**Sperm surface protein Sp17 (Spa17), Mus musculus**

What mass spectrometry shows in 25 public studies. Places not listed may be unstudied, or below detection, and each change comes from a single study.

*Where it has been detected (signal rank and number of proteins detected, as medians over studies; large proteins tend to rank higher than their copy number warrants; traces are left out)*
round spermatids	rank 260 of 6100 (2 studies, 200 to 310)
sperm	rank 530 of 4200 (3 studies, 460 to 780)
testis	rank 1100 of 5200 (9 studies, middle half 280 to 1600)
astrocytes	rank 2700 of 6800 (2 studies, 2600 to 2900)
forebrain	rank 3800 of 7600 (1 study)
spermatogonia	rank 4100 of 7300 (1 study)
lung	rank 4500 of 7900 (3 studies, 4200 to 4700)
brain endothelial cells	rank 4500 of 7200 (1 study)
spermatocytes	rank 4700 of 7000 (1 study)

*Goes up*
oocytes isolated from mouse ovaries; postnatal day 15 vs day 10: 1.8× (n=6)
sorted male germ cells from mouse testis; zygotene vs leptotene spermatocytes: 3.3× (n=3)
sorted male germ cells from mouse testis; early pachytene vs zygotene spermatocytes: 2.9× (n=3)

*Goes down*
oocytes isolated from mouse ovaries; postnatal day 5 vs day 2: 2.7× (n=6)
sperm from the cauda epididymis of 8-week-old male mice; Tmem232 knockout vs wild type: 2.9× (n=3)
sorted male germ cells from mouse testis; early diplotene vs late pachytene spermatocytes: 2.2× (n=3)
in vitro cultured undifferentiated spermatogonia from mouse testis; retinoic acid (36 h) vs untreated: 6.2× (n=3)
testis of 11-month-old male mice; human aromatase overexpression (AROM+) vs wild type: 2.8× (n=3)
testes of adult mice; Mov10l1 conditional knockout vs littermate control: 3.2× (n=5)
testis of six-week-old male C57 mice; NHWD870 (4 mg/kg, 3 weeks) vs untreated: 2× (n=3)